Aedes aegypti 5567009 (Alpha-mannosidase) [A0A1S4FBS2]

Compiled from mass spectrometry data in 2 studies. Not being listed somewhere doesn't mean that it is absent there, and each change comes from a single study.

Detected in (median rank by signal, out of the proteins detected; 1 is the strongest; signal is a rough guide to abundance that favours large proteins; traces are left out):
embryo (Aedes aegypti with Wolbachia pipientis)	rank 420 of 1000 (1 study)

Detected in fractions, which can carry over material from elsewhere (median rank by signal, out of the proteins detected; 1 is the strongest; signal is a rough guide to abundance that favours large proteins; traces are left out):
ovarian follicle, eggshell	rank 24 of 220 (1 study)

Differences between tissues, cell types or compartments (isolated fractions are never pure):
early embryo vs testis — Aedes aegypti — 14x higher (n=3)